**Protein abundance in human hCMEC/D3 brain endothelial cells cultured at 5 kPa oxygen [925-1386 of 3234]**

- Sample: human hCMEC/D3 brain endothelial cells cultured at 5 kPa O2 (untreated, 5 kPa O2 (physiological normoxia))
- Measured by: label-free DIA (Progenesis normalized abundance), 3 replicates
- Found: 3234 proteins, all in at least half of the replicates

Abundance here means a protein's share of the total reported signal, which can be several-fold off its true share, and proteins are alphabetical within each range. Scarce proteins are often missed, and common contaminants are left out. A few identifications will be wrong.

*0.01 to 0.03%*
gene,accession,name
ABCD3,P28288,ATP-binding cassette sub-family D member 3
ABCF1,Q8NE71,ATP-binding cassette sub-family F member 1
ACAA2,P42765,"3-ketoacyl-CoA thiolase, mitochondrial"
ACADVL,P49748,"Very long-chain specific acyl-CoA dehydrogenase, mitochondrial"
ACIN1,Q9UKV3,Apoptotic chromatin condensation inducer in the nucleus
ACP1,P24666,Low molecular weight phosphotyrosine protein phosphatase
ACSL3,O95573,Fatty acid CoA ligase Acsl3
ADCY8,P40145,Adenylate cyclase type 8
ADD2,P35612,Beta-adducin
ADGB,Q8N7X0,Androglobin
ADH5,P11766,Alcohol dehydrogenase class-3
ADNP,Q9H2P0,Activity-dependent neuroprotector homeobox protein
ADRM1,Q16186,Proteasomal ubiquitin receptor ADRM1
ADSS2,P30520,Adenylosuccinate synthetase isozyme 2
AHI1,A0A7P0TBA0,Abelson helper integration site 1
AIDA,Q96BJ3,"Axin interactor, dorsalization-associated protein"
AIFM1,O95831,"Apoptosis-inducing factor 1, mitochondrial"
AKNA,Q7Z591,Microtubule organization protein AKNA
ALMS1,A0A804HIB7,ALMS1 centrosome and basal body associated protein
ANKRA2,Q9H9E1,Ankyrin repeat family A protein 2
ANKS3,K7EPL7,Ankyrin repeat and sterile alpha motif domain containing 3
AP1B1,Q10567,AP-1 complex subunit beta-1
AP1M1,Q9BXS5,AP-1 complex subunit mu-1
AP2A1,O95782,AP-2 complex subunit alpha-1
AP2A2,O94973,AP-2 complex subunit alpha-2
AP2M1,Q96CW1,AP-2 complex subunit mu
AP3D1,O14617,AP-3 complex subunit delta-1
APEH,P13798,Acylamino-acid-releasing enzyme
API5,Q9BZZ5,Apoptosis inhibitor 5
ARF6,P62330,ADP-ribosylation factor 6
ARFGEF2,Q9Y6D5,Brefeldin A-inhibited guanine nucleotide-exchange protein 2
ARHGAP21,Q5T5U3,Rho GTPase-activating protein 21
ARNT2,Q9HBZ2,Aryl hydrocarbon receptor nuclear translocator 2
ARPC3,O15145,Actin-related protein 2/3 complex subunit 3
ARPC5,O15511,Actin-related protein 2/3 complex subunit 5
ASCC3,Q8N3C0,Activating signal cointegrator 1 complex subunit 3
ATF7IP2,Q5U623,Activating transcription factor 7-interacting protein 2
ATIC,P31939,Bifunctional purine biosynthesis protein ATIC
ATP1A3,P13637,Sodium/potassium-transporting ATPase subunit alpha-3
ATP1B1,P05026,Sodium/potassium-transporting ATPase subunit beta-1
ATP5MF,P56134,"ATP synthase F(0) complex subunit f, mitochondrial"
ATP6V1E1,P36543,V-type proton ATPase subunit E 1
AXDND1,Q5T1B0,Axonemal dynein light chain domain-containing protein 1
B4GALNT3,Q6L9W6,"Beta-1,4-N-acetylgalactosaminyltransferase 3"
BAIAP2,Q9UQB8,BAR/IMD domain-containing adapter protein 2
BANF1,O75531,Barrier-to-autointegration factor
BAX,Q07812,Apoptosis regulator BAX
BBX,Q8WY36,HMG box transcription factor BBX
BCAP31,P51572,B-cell receptor-associated protein 31
BCL2L1,Q07817,Bcl-2-like protein 1
BOP1,Q14137,Ribosome biogenesis protein BOP1
BRCA1,P38398,Breast cancer type 1 susceptibility protein
BRIX1,Q8TDN6,Ribosome biogenesis protein BRX1 homolog
BROX,Q5VW32,BRO1 domain-containing protein BROX
BRSK1,Q8TDC3,Serine/threonine-protein kinase BRSK1
C1orf167,Q5SNV9,Uncharacterized protein C1orf167
CACNA1H,H3BUA8,Calcium voltage-gated channel subunit alpha1 H
CAPN1,P07384,Calpain-1 catalytic subunit
CBX3,Q13185,Chromobox protein homolog 3
CCAR2,Q8N163,Cell cycle and apoptosis regulator protein 2
CCDC88A,Q3V6T2,Girdin
CCDC88B,H7BY33,Coiled-coil domain containing 88B
CD44,P16070,CD44 antigen
CD63,P08962,CD63 antigen
CDC5L,Q99459,Cell division cycle 5-like protein
CDC73,Q6P1J9,Parafibromin
CDK11B/CDK11A,P21127,Cyclin-dependent kinase 11B
CENPC,Q03188,Centromere protein C
CEP250,Q9BV73,Centrosome-associated protein CEP250
CHCHD3,Q9NX63,MICOS complex subunit MIC19
CHD1,O14646,Chromodomain-helicase-DNA-binding protein 1
CHD4,Q14839,Chromodomain-helicase-DNA-binding protein 4
CHMP4A,Q9BY43,Charged multivesicular body protein 4a
CHMP4B,Q9H444,Charged multivesicular body protein 4b
CISD2,Q8N5K1,CDGSH iron-sulfur domain-containing protein 2
CLASP2,O75122,CLIP-associating protein 2
CLPX,O76031,"ATP-dependent clpX-like chaperone, mitochondrial"
CNN2,Q99439,Calponin-2
CNOT1,A5YKK6,CCR4-NOT transcription complex subunit 1
CNPY2,Q9Y2B0,Protein canopy homolog 2
CNTNAP3,Q9BZ76,Contactin-associated protein-like 3
COL12A1,Q99715,Collagen alpha-1(XII) chain
COL6A5,A8TX70,Collagen alpha-5(VI) chain
CORO1B,Q9BR76,Coronin-1B
COTL1,Q14019,Coactosin-like protein
CPNE4,Q96A23,Copine-4
CPPED1,Q9BRF8,Serine/threonine-protein phosphatase CPPED1
CPT1A,P50416,"Carnitine O-palmitoyltransferase 1, liver isoform"
CSPG4,Q6UVK1,Chondroitin sulfate proteoglycan 4
CTNNAL1,Q9UBT7,Alpha-catulin
CTNNBL1,Q8WYA6,Beta-catenin-like protein 1
CTPS1,P17812,CTP synthase 1
CTSB,P07858,Cathepsin B
CUL4A,Q13619,Cullin-4A
CWC15,Q9P013,Spliceosome-associated protein CWC15 homolog
DBN1,Q16643,Drebrin
DBNL,Q9UJU6,Drebrin-like protein
DCDC1,M0R2J8,Doublecortin domain-containing protein 1
DDX39A,O00148,ATP-dependent RNA helicase DDX39A
DDX3Y,O15523,ATP-dependent RNA helicase DDX3Y
DDX42,Q86XP3,ATP-dependent RNA helicase DDX42
DHCR7,Q9UBM7,7-dehydrocholesterol reductase
DHX15,O43143,ATP-dependent RNA helicase DHX15
DIS3,Q9Y2L1,Exosome complex exonuclease RRP44
DLAT,P10515,"Dihydrolipoyllysine-residue acetyltransferase component of pyruvate dehydrogenase complex, mitochondrial"
DLD,P09622,"Dihydrolipoyl dehydrogenase, mitochondrial"
DNAJA2,O60884,DnaJ homolog subfamily A member 2
DOCK10,Q96BY6,Dedicator of cytokinesis protein 10
DPP3,Q9NY33,Dipeptidyl peptidase 3
DPYSL2,A0A1C7CYX9,Dihydropyrimidinase-related protein 2
DST,Q6P0N6,Dystonin
DYNC1LI1,Q9Y6G9,Cytoplasmic dynein 1 light intermediate chain 1
DYNC1LI2,O43237,Cytoplasmic dynein 1 light intermediate chain 2
DYSF,O75923,Dysferlin
E9PAM4,E9PAM4,Phosphatidylinositol 4-kinase type 2
ECHS1,P30084,"Enoyl-CoA hydratase, mitochondrial"
EFCAB13,Q8IY85,EF-hand calcium-binding domain-containing protein 13
EFCAB5,A4FU69,EF-hand calcium-binding domain-containing protein 5
EFHD2,Q96C19,EF-hand domain-containing protein D2
EIF2A,Q9BY44,Eukaryotic translation initiation factor 2A
EIF2B4,Q9UI10,Translation initiation factor eIF2B subunit delta
EIF3G,O75821,Eukaryotic translation initiation factor 3 subunit G
EIF3M,Q7L2H7,Eukaryotic translation initiation factor 3 subunit M
EIF5B,O60841,Eukaryotic translation initiation factor 5B
ELOC,Q15369,Elongin-C
EMC1,Q8N766,ER membrane protein complex subunit 1
EML3,Q32P44,Echinoderm microtubule-associated protein-like 3
EML5,Q05BV3,Echinoderm microtubule-associated protein-like 5
ENDOD1,O94919,Endonuclease domain-containing 1 protein
ENTR1,Q96C92,Endosome-associated-trafficking regulator 1
EPB41L2,O43491,Band 4.1-like protein 2
EPHA2,P29317,Ephrin type-A receptor 2
EPS8,Q12929,Epidermal growth factor receptor kinase substrate 8
ERC1,Q8IUD2,ELKS/Rab6-interacting/CAST family member 1
ERP44,Q9BS26,Endoplasmic reticulum resident protein 44
ETFB,P38117,Electron transfer flavoprotein subunit beta
EVL,A0A087WYI2,Ena/VASP-like protein
EXOC5,O00471,Exocyst complex component 5
FAH,P16930,Fumarylacetoacetase
FAM120A,Q9NZB2,Constitutive coactivator of PPAR-gamma-like protein 1
FAM204A,Q9H8W3,Protein FAM204A
FANCM,Q8IYD8,Fanconi anemia group M protein
FASN,A0A0U1RQF0,Fatty acid synthase
FBP1,P09467,"Fructose-1,6-bisphosphatase 1"
FGD5,Q6ZNL6,"FYVE, RhoGEF and PH domain-containing protein 5"
FIS1,Q9Y3D6,Mitochondrial fission 1 protein
FLOT1,O75955,Flotillin-1
FMR1,Q06787,Fragile X messenger ribonucleoprotein 1
FRY,Q5TBA9,Protein furry homolog
FSCN1,Q16658,Fascin
FUBP3,Q96I24,Far upstream element-binding protein 3
FXR2,P51116,RNA-binding protein FXR2
G3BP2,Q9UN86,Ras GTPase-activating protein-binding protein 2
GART,P22102,Trifunctional purine biosynthetic protein adenosine-3
GATD3,P0DPI2,"Glutamine amidotransferase-like class 1 domain-containing protein 3, mitochondrial"
GBF1,Q92538,Golgi-specific brefeldin A-resistance guanine nucleotide exchange factor 1
GBP1,P32455,Guanylate-binding protein 1
GDI1,P31150,Rab GDP dissociation inhibitor alpha
GLB1,P16278,Beta-galactosidase
GLIPR2,Q9H4G4,Golgi-associated plant pathogenesis-related protein 1
GLRX3,O76003,Glutaredoxin-3
GLUD2,P49448,"Glutamate dehydrogenase 2, mitochondrial"
GNA11,P29992,Guanine nucleotide-binding protein subunit alpha-11
GNA13,Q14344,Guanine nucleotide-binding protein subunit alpha-13
GNAI3,P08754,Guanine nucleotide-binding protein G(i) subunit alpha-3
GNAS,Q5JWF2,Guanine nucleotide-binding protein G(s) subunit alpha isoforms XLas
GNAT1,P11488,Guanine nucleotide-binding protein G(t) subunit alpha-1
GOT1,P17174,"Aspartate aminotransferase, cytoplasmic"
GPKOW,Q92917,G-patch domain and KOW motifs-containing protein
GPSM1,Q86YR5,G-protein-signaling modulator 1
GRID1,Q9ULK0,"Glutamate receptor ionotropic, delta-1"
GRK2,P25098,Beta-adrenergic receptor kinase 1
GSDME,O60443,Gasdermin-E
GSS,P48637,Glutathione synthetase
GTF2H1,P32780,General transcription factor IIH subunit 1
GTPBP4,Q9BZE4,GTP-binding protein 4
HDGFL2,Q7Z4V5,Hepatoma-derived growth factor-related protein 2
HEBP2,Q9Y5Z4,Heme-binding protein 2
HECTD1,Q9ULT8,E3 ubiquitin-protein ligase HECTD1
HELZ2,Q9BYK8,3'-5' exoribonuclease HELZ2
HEXB,P07686,Beta-hexosaminidase subunit beta
HIP1R,O75146,Huntingtin-interacting protein 1-related protein
HMGCS1,Q01581,"Hydroxymethylglutaryl-CoA synthase, cytoplasmic"
HNRNPCL1/HNRNPCL2/HNRNPCL3/…,O60812,Heterogeneous nuclear ribonucleoprotein C-like 1
HNRNPF,P52597,Heterogeneous nuclear ribonucleoprotein F
HPCAL1/HPCA,P37235,Hippocalcin-like protein 1
HPRT1,P00492,Hypoxanthine-guanine phosphoribosyltransferase
HSPA1L,P34931,Heat shock 70 kDa protein 1-like
ICAM1,P05362,Intercellular adhesion molecule 1
IDI1,Q13907,Isopentenyl-diphosphate Delta-isomerase 1
IFIT1,P09914,Antiviral innate immune response effector IFIT1
IFIT5,Q13325,Interferon-induced protein with tetratricopeptide repeats 5
IFT172,Q9UG01,Intraflagellar transport protein 172 homolog
IGF2BP1,Q9NZI8,Insulin-like growth factor 2 mRNA-binding protein 1
IGF2BP3,O00425,Insulin-like growth factor 2 mRNA-binding protein 3
INTS4,A0A8Q3SII1,Integrator complex subunit 4
INTS5,Q6P9B9,Integrator complex subunit 5
IRX5,P78411,Iroquois-class homeodomain protein IRX-5
KCTD12,Q96CX2,BTB/POZ domain-containing protein KCTD12
KDM5A,P29375,Lysine-specific demethylase 5A
KDM6B,O15054,Lysine-specific demethylase 6B
KIDINS220,Q9ULH0,Kinase D-interacting substrate of 220 kDa
KIF1C,O43896,Kinesin-like protein KIF1C
KMT2B,Q9UMN6,Histone-lysine N-methyltransferase 2B
KYNU,Q16719,Kynureninase
LAS1L,Q9Y4W2,Ribosomal biogenesis protein LAS1L
LASP1,Q14847,LIM and SH3 domain protein 1
LDHAL6B,Q9BYZ2,L-lactate dehydrogenase A-like 6B
LETM1,O95202,Mitochondrial proton/calcium exchanger protein
LMO7,Q8WWI1,LIM domain only protein 7
LNPEP,Q9UIQ6,Leucyl-cystinyl aminopeptidase
LONP1,P36776,"Lon protease homolog, mitochondrial"
LSG1,Q9H089,Large subunit GTPase 1 homolog
LSS,P48449,Lanosterol synthase
LUC7L,Q9NQ29,Putative RNA-binding protein Luc7-like 1
LUZP1,Q86V48,Leucine zipper protein 1
MALT1,Q9UDY8,Mucosa-associated lymphoid tissue lymphoma translocation protein 1
MAN2B1,O00754,Lysosomal alpha-mannosidase
MAN2C1,Q9NTJ4,Alpha-mannosidase 2C1
MAP2K3,P46734,Dual specificity mitogen-activated protein kinase kinase 3
MAP4,A0A804HKE7,Microtubule-associated protein
MAPK1,P28482,Mitogen-activated protein kinase 1
MAPK6,Q16659,Mitogen-activated protein kinase 6
MARCKSL1,P49006,MARCKS-related protein
MLH3,Q9UHC1,DNA mismatch repair protein Mlh3
MPHOSPH10,O00566,U3 small nucleolar ribonucleoprotein protein MPP10
MRPL40,Q9NQ50,Large ribosomal subunit protein mL40
MRPS34,P82930,Small ribosomal subunit protein mS34
MTAP,Q13126,S-methyl-5'-thioadenosine phosphorylase
MTCL1,A0A8Q3WKN6,Microtubule crosslinking factor 1
MTHFD1L,Q6UB35,"Monofunctional C1-tetrahydrofolate synthase, mitochondrial"
MTUS1,Q9ULD2,Microtubule-associated tumor suppressor 1
MYADM,Q96S97,Myeloid-associated differentiation marker
MYBBP1A,Q9BQG0,Myb-binding protein 1A
MYH10,P35580,Myosin-10
MYH13,Q9UKX3,Myosin-13
MYH14,Q7Z406,Myosin-14
MYO18B,Q8IUG5,Unconventional myosin-XVIIIb
MYO1E,Q12965,Unconventional myosin-Ie
MYO9B,Q13459,Unconventional myosin-IXb
NAP1L1,P55209,Nucleosome assembly protein 1-like 1
NAPA,P54920,Alpha-soluble NSF attachment protein
NAV1,Q8NEY1,Neuron navigator 1
NBEA,Q8NFP9,Neurobeachin
NCEH1,Q6PIU2,Neutral cholesterol ester hydrolase 1
NCL,P19338,Nucleolin
NCLN,Q969V3,BOS complex subunit NCLN
NCSTN,Q92542,Nicastrin
NDUFA5,Q16718,NADH dehydrogenase [ubiquinone] 1 alpha subcomplex subunit 5
NDUFS8,O00217,"NADH dehydrogenase [ubiquinone] iron-sulfur protein 8, mitochondrial"
NEFM,P07197,Neurofilament medium polypeptide
NEK5,Q6P3R8,Serine/threonine-protein kinase Nek5
NIBAN2,Q96TA1,Protein Niban 2
NIN,Q8N4C6,Ninein
NMT1,P30419,Glycylpeptide N-tetradecanoyltransferase 1
NNT,Q13423,"NAD(P) transhydrogenase, mitochondrial"
NOC4L,Q9BVI4,Nucleolar complex protein 4 homolog
NOP2,P46087,28S rRNA (cytosine(4447)-C(5))-methyltransferase
NSFL1C,Q9UNZ2,NSFL1 cofactor p47
NUDT21,O43809,Cleavage and polyadenylation specificity factor subunit 5
NUP155,O75694,Nuclear pore complex protein Nup155
NUP160,Q12769,Nuclear pore complex protein Nup160
NUP205,Q92621,Nuclear pore complex protein Nup205
NUP42,O15504,Nucleoporin NUP42
NUP50,Q9UKX7,Nuclear pore complex protein Nup50
OSBP,P22059,Oxysterol-binding protein 1
OTUD7B,Q6GQQ9,OTU domain-containing protein 7B
P4HA2,O15460,Prolyl 4-hydroxylase subunit alpha-2
PABPC5,Q96DU9,Polyadenylate-binding protein 5
PAK1,Q13153,Serine/threonine-protein kinase PAK 1
PARD3,Q8TEW0,Partitioning defective 3 homolog
PATJ,Q8NI35,InaD-like protein
PBDC1,Q9BVG4,Protein PBDC1
PCYOX1,Q9UHG3,Prenylcysteine oxidase 1
PCYT1A,P49585,Choline-phosphate cytidylyltransferase A
PFAS,O15067,Phosphoribosylformylglycinamidine synthase
PFKL,P17858,"ATP-dependent 6-phosphofructokinase, liver type"
PGD,P52209,"6-phosphogluconate dehydrogenase, decarboxylating"
PGM1,P36871,Phosphoglucomutase-1
PGM2,Q96G03,Phosphopentomutase
PI4KB,Q9UBF8,Phosphatidylinositol 4-kinase beta
PIR,O00625,Pirin
PKP2,Q99959,Plakophilin-2
PKP4,Q99569,Plakophilin-4
PLCB4,Q15147,"1-phosphatidylinositol 4,5-bisphosphate phosphodiesterase beta-4"
PLCL2,Q9UPR0,Inactive phospholipase C-like protein 2
PLEKHG4B,Q96PX9,Pleckstrin homology domain-containing family G member 4B
PLOD2,O00469,"Procollagen-lysine,2-oxoglutarate 5-dioxygenase 2"
PNP,P00491,Purine nucleoside phosphorylase
PODXL,O00592,Podocalyxin
POLR2B,P30876,DNA-directed RNA polymerase II subunit RPB2
POLR2H,P52434,"DNA-directed RNA polymerases I, II, and III subunit RPABC3"
POSTN,Q15063,Periostin
PPFIA2,O75334,Liprin-alpha-2
PPFIA3,O75145,Liprin-alpha-3
PPFIBP1,Q86W92,Liprin-beta-1
PPIH,O43447,Peptidyl-prolyl cis-trans isomerase H
PPP1CA,P62136,Serine/threonine-protein phosphatase PP1-alpha catalytic subunit
PPP1R7,Q15435,Protein phosphatase 1 regulatory subunit 7
PPP2R1B,P30154,Serine/threonine-protein phosphatase 2A 65 kDa regulatory subunit A beta isoform
PPP2R5D,Q14738,Serine/threonine-protein phosphatase 2A 56 kDa regulatory subunit delta isoform
PRCP,P42785,Lysosomal Pro-X carboxypeptidase
PRKRA,O75569,Interferon-inducible double-stranded RNA-dependent protein kinase activator A
PRRC2C,Q9Y520,Protein PRRC2C
PSAP,P07602,Prosaposin
PSIP1/HDGFL3,O75475,PC4 and SFRS1-interacting protein
PSMB5,P28074,Proteasome subunit beta type-5
PSMC1,P62191,26S proteasome regulatory subunit 4
PSMC6,P62333,26S proteasome regulatory subunit 10B
PSMD5,Q16401,26S proteasome non-ATPase regulatory subunit 5
PSPC1,Q8WXF1,Paraspeckle component 1
PTCD1,O75127,"Pentatricopeptide repeat-containing protein 1, mitochondrial"
PTGES3,Q15185,Prostaglandin E synthase 3
PTGR1,Q14914,Prostaglandin reductase 1
PTK7,Q13308,Inactive tyrosine-protein kinase 7
PTPRA,P18433,Receptor-type tyrosine-protein phosphatase alpha
PTPRD,P23468,Receptor-type tyrosine-protein phosphatase delta
PVR,A0A9L9PX39,PVR cell adhesion molecule
PWP2,Q15269,Periodic tryptophan protein 2 homolog
PYCR2,Q96C36,Pyrroline-5-carboxylate reductase 2
PYGM,P11217,"Glycogen phosphorylase, muscle form"
RAB15,P59190,Ras-related protein Rab-15
RAB1B/RAB1C,Q9H0U4,Ras-related protein Rab-1B
RAB23,Q9ULC3,Ras-related protein Rab-23
RAB2A,P61019,Ras-related protein Rab-2A
RAB2B,Q8WUD1,Ras-related protein Rab-2B
RAB6A,P20340,Ras-related protein Rab-6A
RAB8B,Q92930,Ras-related protein Rab-8B
RACGAP1,Q9H0H5,Rac GTPase-activating protein 1
RAE1,P78406,mRNA export factor RAE1
RALA,P11233,Ras-related protein Ral-A
RAN,P62826,GTP-binding nuclear protein Ran
RANBP17,Q9H2T7,Ran-binding protein 17
RANGAP1,P46060,Ran GTPase-activating protein 1
RAP2B,P61225,Ras-related protein Rap-2b
RBBP7,Q16576,Histone-binding protein RBBP7
RBM39,Q14498,RNA-binding protein 39
RBMXL3,Q8N7X1,"RNA-binding motif protein, X-linked-like-3"
RCC1,P18754,Regulator of chromosome condensation
RCN3,Q96D15,Reticulocalbin-3
RFFL,Q8WZ73,E3 ubiquitin-protein ligase rififylin
RGS10,O43665,Regulator of G-protein signaling 10
RHOG/RHOJ,P84095,Rho-related GTP-binding protein RhoG
RNF123,Q5XPI4,E3 ubiquitin-protein ligase RNF123
RNH1,P13489,Ribonuclease inhibitor
ROBO2,Q9HCK4,Roundabout homolog 2
RPA3,P35244,Replication protein A 14 kDa subunit
RPL13,P26373,Large ribosomal subunit protein eL13
RPL19,P84098,Large ribosomal subunit protein eL19
RPL21,P46778,Large ribosomal subunit protein eL21
RPL23A,P62750,Large ribosomal subunit protein uL23
RPL36,Q9Y3U8,Large ribosomal subunit protein eL36
RPL7,P18124,Large ribosomal subunit protein uL30
RPLP1,P05386,Large ribosomal subunit protein P1
RSU1,Q15404,Ras suppressor protein 1
RTRAF,Q9Y224,"RNA transcription, translation and transport factor protein"
RTTN,Q86VV8,Rotatin
RUFY4,Q6ZNE9,RUN and FYVE domain-containing protein 4
S100A10,P60903,Protein S100-A10
S100A16,Q96FQ6,Protein S100-A16
SAE1,Q9UBE0,SUMO-activating enzyme subunit 1
SARS1,P49591,"Serine--tRNA ligase, cytoplasmic"
SDHA,P31040,"Succinate dehydrogenase [ubiquinone] flavoprotein subunit, mitochondrial"
SDHB,P21912,"Succinate dehydrogenase [ubiquinone] iron-sulfur subunit, mitochondrial"
SEC61A1,P61619,Protein transport protein Sec61 subunit alpha isoform 1
SEC61B,P60468,Protein transport protein Sec61 subunit beta
SEPTIN11,Q9NVA2,Septin-11
SEPTIN8,Q92599,Septin-8
SERPINB6/SERPINB8,P35237,Serpin B6
SERPINB9,P50453,Serpin B9
SERPINE1,P05121,Plasminogen activator inhibitor 1
SH3BGRL3,Q9H299,SH3 domain-binding glutamic acid-rich-like protein 3
SH3GLB1,Q9Y371,Endophilin-B1
SLC25A12,O75746,"Electrogenic aspartate/glutamate antiporter SLC25A12, mitochondrial"
SLC25A3,Q00325,Solute carrier family 25 member 3
SLC29A1,Q99808,Equilibrative nucleoside transporter 1
SLC7A5,Q01650,Large neutral amino acids transporter small subunit 1
SMARCAD1,Q9H4L7,SWI/SNF-related matrix-associated actin-dependent regulator of chromatin subfamily A containing DEAD/H box 1
SMC3,Q9UQE7,Structural maintenance of chromosomes protein 3
SMC4,Q9NTJ3,Structural maintenance of chromosomes protein 4
SMCHD1,A6NHR9,Structural maintenance of chromosomes flexible hinge domain-containing protein 1
SMNDC1,O75940,Survival of motor neuron-related-splicing factor 30
SNRPB/SNRPN,P14678,Small nuclear ribonucleoprotein-associated proteins B and B'
SORBS1,A0A3B3IRW8,Sorbin and SH3 domain containing 1
SP110,Q9HB58,Sp110 nuclear body protein
SP140L,Q9H930,Nuclear body protein SP140-like protein
SPTA1,P02549,"Spectrin alpha chain, erythrocytic 1"
SPTB,P11277,"Spectrin beta chain, erythrocytic"
SPTBN4,Q9H254,"Spectrin beta chain, non-erythrocytic 4"
SRC,P12931,Proto-oncogene tyrosine-protein kinase Src
SRCIN1,Q9C0H9,SRC kinase signaling inhibitor 1
SRI,P30626,Sorcin
SRRT,Q9BXP5,Serrate RNA effector molecule homolog
STAT3,A0A7I2V3V0,Signal transducer and activator of transcription
STAU1,O95793,Double-stranded RNA-binding protein Staufen homolog 1
STX4,Q12846,Syntaxin-4
SUMF2,Q8NBJ7,Inactive C-alpha-formylglycine-generating enzyme 2
SYMPK,Q92797,Symplekin
SYNM,O15061,Synemin
SYPL1,Q16563,Synaptophysin-like protein 1
TADA2A,O75478,Transcriptional adapter 2-alpha
TALDO1,P37837,Transaldolase
TAP1,Q03518,Antigen peptide transporter 1
TAP2,Q03519,Antigen peptide transporter 2
TARDBP,Q13148,TAR DNA-binding protein 43
TBCD,A0A804HIU1,Tubulin-specific chaperone D
TCEAL3,Q969E4,Transcription elongation factor A protein-like 3
TECR,Q9NZ01,Very-long-chain enoyl-CoA reductase
TFRC,P02786,Transferrin receptor protein 1
THAP5,Q7Z6K1,THAP domain-containing protein 5
TIMM44,O43615,Mitochondrial import inner membrane translocase subunit TIM44
TJP1,Q07157,Tight junction protein 1
TLN2,Q9Y4G6,Talin-2
TMED2,Q15363,Transmembrane emp24 domain-containing protein 2
TMEM245,Q9H330,Transmembrane protein 245
TMOD2,Q9NZR1,Tropomodulin-2
TNC,P24821,Tenascin
TNS2,Q63HR2,Tensin-2
TOMM34,Q15785,Mitochondrial import receptor subunit TOM34
TOMM40,O96008,Mitochondrial import receptor subunit TOM40 homolog
TOMM70,O94826,Mitochondrial import receptor subunit TOM70
TOP2B,Q02880,DNA topoisomerase 2-beta
TP53BP1,Q12888,TP53-binding protein 1
TPRG1,Q6ZUI0,Tumor protein p63-regulated gene 1 protein
TPT1,P13693,Translationally-controlled tumor protein
TRA2B,P62995,Transformer-2 protein homolog beta
TRIM15,Q9C019,E3 ubiquitin-protein ligase TRIM15
TRIM21,P19474,E3 ubiquitin-protein ligase TRIM21
TRIM25,Q14258,E3 ubiquitin/ISG15 ligase TRIM25
TRIO,O75962,Triple functional domain protein
TRIOBP,Q9H2D6,TRIO and F-actin-binding protein
TRIP11,Q15643,Thyroid receptor-interacting protein 11
TRIP13,Q15645,Pachytene checkpoint protein 2 homolog
TTC3,P53804,E3 ubiquitin-protein ligase TTC3
TUBGCP3,Q96CW5,Gamma-tubulin complex component 3
TXN,P10599,Thioredoxin
U2AF1,Q01081,Splicing factor U2AF 35 kDa subunit
UBXN4,Q92575,UBX domain-containing protein 4
UCHL5,Q9Y5K5,Ubiquitin carboxyl-terminal hydrolase isozyme L5
UFD1,Q92890,Ubiquitin recognition factor in ER-associated degradation protein 1
UGT1A6/UGT1A4,P19224,UDP-glucuronosyltransferase 1A6
UNC13C,Q8NB66,Protein unc-13 homolog C
USO1,O60763,General vesicular transport factor p115
USP10,Q14694,Ubiquitin carboxyl-terminal hydrolase 10
USP14,P54578,Ubiquitin carboxyl-terminal hydrolase 14
USP5,P45974,Ubiquitin carboxyl-terminal hydrolase 5
UTP18,Q9Y5J1,U3 small nucleolar RNA-associated protein 18 homolog
UTRN,P46939,Utrophin
VARS1,P26640,Valine--tRNA ligase
VCAN,P13611,Versican core protein
VPS26A,O75436,Vacuolar protein sorting-associated protein 26A
VWA3B,Q502W6,von Willebrand factor A domain-containing protein 3B
WDHD1,O75717,WD repeat and HMG-box DNA-binding protein 1
WDR5,P61964,WD repeat-containing protein 5
WWC1,Q8IX03,Protein KIBRA
XPO5,Q9HAV4,Exportin-5
YBX3,P16989,Y-box-binding protein 3
YLPM1,P49750,YLP motif-containing protein 1
ZNF106,Q9H2Y7,Zinc finger protein 106
ZNF181,Q2M3W8,Zinc finger protein 181
ZNF34,Q8IZ26,Zinc finger protein 34
ZNF714,Q96N38,Zinc finger protein 714